== Bacteroides thetaiotaomicron pgl (6-phosphogluconolactonase (6PGL) (EC 3.1.1.31)) ==

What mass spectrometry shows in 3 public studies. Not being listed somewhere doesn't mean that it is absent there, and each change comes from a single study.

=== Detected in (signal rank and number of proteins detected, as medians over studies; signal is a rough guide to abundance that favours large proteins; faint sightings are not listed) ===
cultured cells (Bacteroides thetaiotaomicron with Agathobacter rectalis): #330 of 2000 (1 study)
cultured cells: #390 of 2000 (3 studies, 380 to 660)

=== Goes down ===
BT1221 (G6PDH) deletion vs wild type, in whole cells of Bacteroides thetaiotaomicron VPI-5482: quantified only in wild type (n=6)
rokA (glucokinase) deletion vs wild type, in whole cells of Bacteroides thetaiotaomicron VPI-5482: 2× (n=5)
rokA deletion in ppGpp0 background vs ppGpp0 alone, in whole cells of Bacteroides thetaiotaomicron VPI-5482: 1.6× (n=6)